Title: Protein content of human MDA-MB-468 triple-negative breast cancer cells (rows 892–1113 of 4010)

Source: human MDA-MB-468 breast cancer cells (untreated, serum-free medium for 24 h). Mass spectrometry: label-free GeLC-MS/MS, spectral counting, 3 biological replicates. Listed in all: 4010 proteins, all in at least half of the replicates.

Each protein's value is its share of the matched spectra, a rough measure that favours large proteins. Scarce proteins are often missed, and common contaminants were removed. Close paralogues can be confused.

rank	gene_name	protein_id	description	amount (%)
892	GSTM3	P21266	Glutathione S-transferase Mu 3	0.028
893	SUPT6H	Q7KZ85	Transcription elongation factor SPT6	0.027
894	RPA1	P27694	Replication protein A 70 kDa DNA-binding subunit	0.027
895	POLR2A	P24928	DNA-directed RNA polymerase II subunit RPB1	0.027
896	BUB3	O43684	Mitotic checkpoint protein BUB3	0.027
897	PAK2/PAK3	Q13177	Serine/threonine-protein kinase PAK 2	0.027
898	ATL3	Q6DD88	Atlastin-3	0.027
899	GTPBP4	Q9BZE4	GTP-binding protein 4	0.027
900	AKR1B10	O60218	Aldo-keto reductase family 1 member B10	0.027
901	CYB5R3	P00387	NADH-cytochrome b5 reductase 3	0.027
902	ROCK2	O75116	Rho-associated protein kinase 2	0.027
903	SNX3	O60493	Sorting nexin-3	0.027
904	HEXB	P07686	Beta-hexosaminidase subunit beta	0.027
905	SEPTIN11	Q9NVA2	Septin-11	0.027
906	PSMD4/PIPSL	P55036	26S proteasome non-ATPase regulatory subunit 4	0.027
907	ERAP1	Q9NZ08	Endoplasmic reticulum aminopeptidase 1	0.027
908	BLVRA	P53004	Biliverdin reductase A	0.027
909	SRP68	Q9UHB9	Signal recognition particle subunit SRP68	0.027
910	NCAPG	Q9BPX3	Condensin complex subunit 3	0.027
911	DCTN2	Q13561	Dynactin subunit 2	0.027
912	SEC22B	O75396	Vesicle-trafficking protein SEC22b	0.027
913	MVD	P53602	Diphosphomevalonate decarboxylase	0.027
914	PGM2	Q96G03	Phosphopentomutase	0.027
915	GNB2	P62879	Guanine nucleotide-binding protein G(I)/G(S)/G(T) subunit beta-2	0.027
916	DNAJA1	P31689	DnaJ homolog subfamily A member 1	0.027
917	PRPS2	P11908	Ribose-phosphate pyrophosphokinase 2	0.027
918	TCOF1	Q13428	Treacle protein	0.027
919	HP1BP3	Q5SSJ5	Heterochromatin protein 1-binding protein 3	0.027
920	SUMF2	Q8NBJ7	Inactive C-alpha-formylglycine-generating enzyme 2	0.027
921	S100A14	Q9HCY8	Protein S100-A14	0.027
922	ALDH2	P05091	Aldehyde dehydrogenase, mitochondrial	0.027
923	RAD50	Q92878	DNA repair protein RAD50	0.026
924	GLS	O94925	Glutaminase kidney isoform, mitochondrial	0.026
925	XPO7/RANBP17	Q9UIA9	Exportin-7	0.026
926	DRG1	Q9Y295	Developmentally-regulated GTP-binding protein 1	0.026
927	NSFL1C	Q9UNZ2	NSFL1 cofactor p47	0.026
928	BANF1	O75531	Barrier-to-autointegration factor	0.026
929	ACOT1/ACOT2	Q86TX2	Acyl-coenzyme A thioesterase 1	0.026
930	TXN	P10599	Thioredoxin	0.026
931	RBP1	P09455	Retinol-binding protein 1	0.026
932	RRP12	Q5JTH9	RRP12-like protein	0.026
933	ERO1A	Q96HE7	ERO1-like protein alpha	0.026
934	NANS	Q9NR45	N-acetylneuraminate-9-phosphate synthase	0.026
935	AIMP2	Q13155	Aminoacyl tRNA synthase complex-interacting multifunctional protein 2	0.026
936	KYNU	Q16719	Kynureninase	0.026
937	CUL1	Q13616	Cullin-1	0.026
938	CYC1	P08574	Cytochrome c1, heme protein, mitochondrial	0.026
939	EFHD1	Q9BUP0	EF-hand domain-containing protein D1	0.026
940	EPB41L1	Q9H4G0	Band 4.1-like protein 1	0.026
941	GPD2	P43304	Glycerol-3-phosphate dehydrogenase, mitochondrial	0.026
942	BTF3	P20290	Transcription factor BTF3	0.026
943	TUBB6	Q9BUF5	Tubulin beta-6 chain	0.026
944	RPL32	P62910	Large ribosomal subunit protein eL32	0.026
945	EDC4	Q6P2E9	Enhancer of mRNA-decapping protein 4	0.026
946	EIF4H	Q15056	Eukaryotic translation initiation factor 4H	0.026
947	COPG2	Q9UBF2	Coatomer subunit gamma-2	0.026
948	CUL3	Q13618	Cullin-3	0.026
949	LMNB2	Q03252	Lamin-B2	0.026
950	HARS1	P12081	Histidine--tRNA ligase, cytoplasmic	0.026
951	HDAC2	Q92769	Histone deacetylase 2	0.026
952	ANKHD1	Q8IWZ3	Ankyrin repeat and KH domain-containing protein 1	0.026
953	GMDS	O60547	GDP-mannose 4,6 dehydratase	0.026
954	KPNA4	O00629	Importin subunit alpha-3	0.026
955	METAP2	P50579	Methionine aminopeptidase 2	0.026
956	PDCD6	O75340	Programmed cell death protein 6	0.025
957	STT3A	P46977	Dolichyl-diphosphooligosaccharide--protein glycosyltransferase subunit STT3A	0.025
958	PGAM5	Q96HS1	Serine/threonine-protein phosphatase PGAM5, mitochondrial	0.025
959	UBE2O	Q9C0C9	(E3-independent) E2 ubiquitin-conjugating enzyme	0.025
960	DSTN	P60981	Destrin	0.025
961	RPS15A	P62244	Small ribosomal subunit protein uS8	0.025
962	PHLDA2	Q53GA4	Pleckstrin homology-like domain family A member 2	0.025
963	NAP1L1	P55209	Nucleosome assembly protein 1-like 1	0.025
964	MTPN	P58546	Myotrophin	0.025
965	POLD1	P28340	DNA polymerase delta catalytic subunit	0.025
966	GNAI3	P08754	Guanine nucleotide-binding protein G(i) subunit alpha-3	0.025
967	FTSJ3	Q8IY81	pre-rRNA 2'-O-ribose RNA methyltransferase FTSJ3	0.025
968	TNS3	Q68CZ2	Tensin-3	0.025
969	CSRP1	P21291	Cysteine and glycine-rich protein 1	0.025
970	RAB1A	P62820	Ras-related protein Rab-1A	0.025
971	GET3	O43681	ATPase GET3	0.025
972	GAA	P10253	Lysosomal alpha-glucosidase	0.025
973	EEF1B2	P24534	Elongation factor 1-beta	0.025
974	SH3PXD2B	A1X283	SH3 and PX domain-containing protein 2B	0.025
975	SET/SETSIP	Q01105	Protein SET	0.025
976	MAGOHB	Q96A72	Protein mago nashi homolog 2	0.025
977	NUP160	Q12769	Nuclear pore complex protein Nup160	0.025
978	SAFB	Q15424	Scaffold attachment factor B1	0.025
979	PRP4K	Q13523	Serine/threonine-protein kinase PRP4 homolog	0.025
980	LIG1	P18858	DNA ligase 1	0.025
981	TYMS	P04818	Thymidylate synthase	0.025
982	RSL1D1	O76021	Ribosomal L1 domain-containing protein 1	0.025
983	SNRPD3	P62318	Small nuclear ribonucleoprotein Sm D3	0.025
984	RAP1B/RAP1BL	P61224	Ras-related protein Rap-1b	0.025
985	ADK	P55263	Adenosine kinase	0.025
986	AHCTF1	Q8WYP5	Protein ELYS	0.025
987	MMUT	P22033	Methylmalonyl-CoA mutase, mitochondrial	0.025
988	PPME1	Q9Y570	Protein phosphatase methylesterase 1	0.025
989	MTHFD1L	Q6UB35	Monofunctional C1-tetrahydrofolate synthase, mitochondrial	0.025
990	CAPZA2	P47755	F-actin-capping protein subunit alpha-2	0.025
991	SMARCA4	P51532	SWI/SNF-related matrix-associated actin-dependent regulator of chromatin subfamily A member 4	0.025
992	MARK2	Q7KZI7	Serine/threonine-protein kinase MARK2	0.025
993	BPNT1	O95861	3'(2'),5'-bisphosphate nucleotidase 1	0.025
994	KIF4A/KIF4B/KIF6	O95239	Chromosome-associated kinesin KIF4A	0.025
995	ABCD3	P28288	ATP-binding cassette sub-family D member 3	0.025
996	TBL3	Q12788	Transducin beta-like protein 3	0.025
997	EPCAM	P16422	Epithelial cell adhesion molecule	0.025
998	UTP14A/UTP14C	Q9BVJ6	U3 small nucleolar RNA-associated protein 14 homolog A	0.025
999	USP7	Q93009	Ubiquitin carboxyl-terminal hydrolase 7	0.025
1000	MAGED2/TRO	Q9UNF1	Melanoma-associated antigen D2	0.024
1001	RPS6KA1	Q15418	Ribosomal protein S6 kinase alpha-1	0.024
1002	PPT1	P50897	Palmitoyl-protein thioesterase 1	0.024
1003	RPRD2	Q5VT52	Regulation of nuclear pre-mRNA domain-containing protein 2	0.024
1004	IPO4	Q8TEX9	Importin-4	0.024
1005	SART3	Q15020	Spliceosome associated factor 3, U4/U6 recycling protein	0.024
1006	SNU13	P55769	NHP2-like protein 1	0.024
1007	EPS15	P42566	Epidermal growth factor receptor substrate 15	0.024
1008	RPL36	Q9Y3U8	Large ribosomal subunit protein eL36	0.024
1009	TRIM25	Q14258	E3 ubiquitin/ISG15 ligase TRIM25	0.024
1010	RPS21	P63220	Small ribosomal subunit protein eS21	0.024
1011	DYNC1LI1	Q9Y6G9	Cytoplasmic dynein 1 light intermediate chain 1	0.024
1012	PTGES3	Q15185	Prostaglandin E synthase 3	0.024
1013	WDR36	Q8NI36	WD repeat-containing protein 36	0.024
1014	TOMM40	O96008	Mitochondrial import receptor subunit TOM40 homolog	0.024
1015	ACTR1A	P61163	Alpha-centractin	0.024
1016	AP1G1	O43747	AP-1 complex subunit gamma-1	0.024
1017	ATP1B3	P54709	Sodium/potassium-transporting ATPase subunit beta-3	0.024
1018	BID	P55957	BH3-interacting domain death agonist	0.024
1019	NOMO2/NOMO3/NOMO1	Q5JPE7	BOS complex subunit NOMO2	0.024
1020	ADI1	Q9BV57	Acireductone dioxygenase	0.024
1021	HEATR3	Q7Z4Q2	HEAT repeat-containing protein 3	0.024
1022	CRYZ	Q08257	Quinone oxidoreductase	0.024
1023	DBNL	Q9UJU6	Drebrin-like protein	0.024
1024	CRK	P46108	Adapter molecule crk	0.024
1025	LUZP1	Q86V48	Leucine zipper protein 1	0.024
1026	CKB	P12277	Creatine kinase B-type	0.024
1027	UBE2I	P63279	SUMO-conjugating enzyme UBC9	0.024
1028	MRTO4	Q9UKD2	mRNA turnover protein 4 homolog	0.024
1029	CHCHD2/CHCHD2P9	Q9Y6H1	Coiled-coil-helix-coiled-coil-helix domain-containing protein 2	0.024
1030	YBX3	P16989	Y-box-binding protein 3	0.024
1031	RPL18A	Q02543	Large ribosomal subunit protein eL20	0.024
1032	AIP	O00170	AH receptor-interacting protein	0.024
1033	VPS26A	O75436	Vacuolar protein sorting-associated protein 26A	0.024
1034	TWF1	Q12792	Twinfilin-1	0.023
1035	CBX5	P45973	Chromobox protein homolog 5	0.023
1036	IPO9	Q96P70	Importin-9	0.023
1037	ZNF638	Q14966	Zinc finger protein 638	0.023
1038	COLGALT1	Q8NBJ5	Procollagen galactosyltransferase 1	0.023
1039	STRN	O43815	Striatin	0.023
1040	UQCRC2	P22695	Cytochrome b-c1 complex subunit 2, mitochondrial	0.023
1041	MOGS	Q13724	Mannosyl-oligosaccharide glucosidase	0.023
1042	TKFC	Q3LXA3	Triokinase/FMN cyclase	0.023
1043	SUSD2	Q9UGT4	Sushi domain-containing protein 2	0.023
1044	CHORDC1	Q9UHD1	Cysteine and histidine-rich domain-containing protein 1	0.023
1045	MDN1/NF1	Q9NU22	Midasin	0.023
1046	RBM8A	Q9Y5S9	RNA-binding protein 8A	0.023
1047	VAT1	Q99536	Synaptic vesicle membrane protein VAT-1 homolog	0.023
1048	ANP32E	Q9BTT0	Acidic leucine-rich nuclear phosphoprotein 32 family member E	0.023
1049	NNT	Q13423	NAD(P) transhydrogenase, mitochondrial	0.023
1050	PRPF6	O94906	Pre-mRNA-processing factor 6	0.023
1051	RPL31	P62899	Large ribosomal subunit protein eL31	0.023
1052	SRI	P30626	Sorcin	0.023
1053	NAA10/NAA11	P41227	N-alpha-acetyltransferase 10	0.023
1054	NCKAP1	Q9Y2A7	Nck-associated protein 1	0.023
1055	ACSL1	P33121	Long-chain-fatty-acid--CoA ligase 1	0.023
1056	SRSF6	Q13247	Serine/arginine-rich splicing factor 6	0.023
1057	CNOT9	Q92600	CCR4-NOT transcription complex subunit 9	0.022
1058	RPS15	P62841	Small ribosomal subunit protein uS19	0.022
1059	MGST1	P10620	Microsomal glutathione S-transferase 1	0.022
1060	PSMD8	P48556	26S proteasome non-ATPase regulatory subunit 8	0.022
1061	ALDH1L2	Q3SY69	Mitochondrial 10-formyltetrahydrofolate dehydrogenase	0.022
1062	EIF2B1	Q14232	Translation initiation factor eIF2B subunit alpha	0.022
1063	RBM28	Q9NW13	RNA-binding protein 28	0.022
1064	PSMB8	P28062	Proteasome subunit beta type-8	0.022
1065	ADPRS	Q9NX46	ADP-ribosylhydrolase ARH3	0.022
1066	NAPG	Q99747	Gamma-soluble NSF attachment protein	0.022
1067	PRXL2A	Q9BRX8	Peroxiredoxin-like 2A	0.022
1068	CSNK2A1/CSNK2A3	P68400	Casein kinase II subunit alpha	0.022
1069	MAP2K2	P36507	Dual specificity mitogen-activated protein kinase kinase 2	0.022
1070	ACAA2	P42765	3-ketoacyl-CoA thiolase, mitochondrial	0.022
1071	LETM1	O95202	Mitochondrial proton/calcium exchanger protein	0.022
1072	HADH	Q16836	Hydroxyacyl-coenzyme A dehydrogenase, mitochondrial	0.022
1073	NUP133	Q8WUM0	Nuclear pore complex protein Nup133	0.022
1074	AFDN	P55196	Afadin	0.022
1075	RPS24	P62847	Small ribosomal subunit protein eS24	0.022
1076	RPL15	P61313	Large ribosomal subunit protein eL15	0.022
1077	RAB18	Q9NP72	Ras-related protein Rab-18	0.022
1078	KIAA1217	Q5T5P2	Sickle tail protein homolog	0.022
1079	ATP5F1C	P36542	ATP synthase F(1) complex subunit gamma, mitochondrial	0.022
1080	KPNA6/KPNA5	O60684	Importin subunit alpha-7	0.022
1081	ATP13A1	Q9HD20	Endoplasmic reticulum transmembrane helix translocase	0.022
1082	CHCHD3	Q9NX63	MICOS complex subunit MIC19	0.022
1083	RPS28	P62857	Small ribosomal subunit protein eS28	0.022
1084	S100A11	P31949	Protein S100-A11	0.022
1085	GLOD4	Q9HC38	Glyoxalase domain-containing protein 4	0.022
1086	NAA50	Q9GZZ1	N-alpha-acetyltransferase 50	0.022
1087	GLRX3	O76003	Glutaredoxin-3	0.022
1088	VDAC3	Q9Y277	Non-selective voltage-gated ion channel VDAC3	0.022
1089	SMU1	Q2TAY7	WD40 repeat-containing protein SMU1	0.022
1090	ESYT2	A0FGR8	Extended synaptotagmin-2	0.022
1091	CCDC47	Q96A33	PAT complex subunit CCDC47	0.022
1092	TRMT1	Q9NXH9	tRNA (guanine(26)-N(2))-dimethyltransferase	0.022
1093	PLAA	Q9Y263	Phospholipase A-2-activating protein	0.022
1094	TRA2B	P62995	Transformer-2 protein homolog beta	0.022
1095	SLC25A24	Q6NUK1	Mitochondrial adenyl nucleotide antiporter SLC25A24	0.022
1096	H1-1	Q02539	Histone H1.1	0.022
1097	EIF5	P55010	Eukaryotic translation initiation factor 5	0.022
1098	CSNK2A2	P19784	Casein kinase II subunit alpha'	0.022
1099	ITGB1	P05556	Integrin beta-1	0.022
1100	TM9SF2	Q99805	Transmembrane 9 superfamily member 2	0.022
1101	ALDH16A1	Q8IZ83	Aldehyde dehydrogenase family 16 member A1	0.022
1102	ASCC3	Q8N3C0	Activating signal cointegrator 1 complex subunit 3	0.022
1103	RBM26	Q5T8P6	RNA-binding protein 26	0.021
1104	YWHAG	P61981	14-3-3 protein gamma	0.021
1105	MRPS7	Q9Y2R9	Small ribosomal subunit protein uS7m	0.021
1106	SUGT1	Q9Y2Z0	Protein SGT1 homolog	0.021
1107	TBRG4	Q969Z0	FAST kinase domain-containing protein 4	0.021
1108	ACOT7/ACOT7L	O00154	Cytosolic acyl coenzyme A thioester hydrolase	0.021
1109	TBCB	Q99426	Tubulin-folding cofactor B	0.021
1110	AKR1A1	P14550	Aldo-keto reductase family 1 member A1	0.021
1111	BAZ1B	Q9UIG0	Tyrosine-protein kinase BAZ1B	0.021
1112	NT5DC1	Q5TFE4	5'-nucleotidase domain-containing protein 1	0.021
1113	GRHPR	Q9UBQ7	Glyoxylate reductase/hydroxypyruvate reductase	0.021